**General transcription factor IIF subunit 1 (TfIIFalpha) in Drosophila melanogaster**

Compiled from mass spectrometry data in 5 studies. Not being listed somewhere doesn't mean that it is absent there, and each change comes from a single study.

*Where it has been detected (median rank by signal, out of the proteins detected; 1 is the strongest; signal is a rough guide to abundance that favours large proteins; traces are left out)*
larva; rank 2200 of 5000 (1 study)
prepupa; rank 2600 of 6900 (1 study)
S2R+ cells; rank 2900 of 4200 (1 study)

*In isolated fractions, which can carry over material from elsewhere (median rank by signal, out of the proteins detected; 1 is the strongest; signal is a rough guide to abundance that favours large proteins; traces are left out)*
L2-4 cells, final pellet; rank 600 of 3300 (1 study)
embryo, nucleus; rank 760 of 3600 (1 study)

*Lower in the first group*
P. entomophila infection (16 h) vs uninfected — dissected guts of adult female Drosophila melanogaster — 1.6-fold (n=5)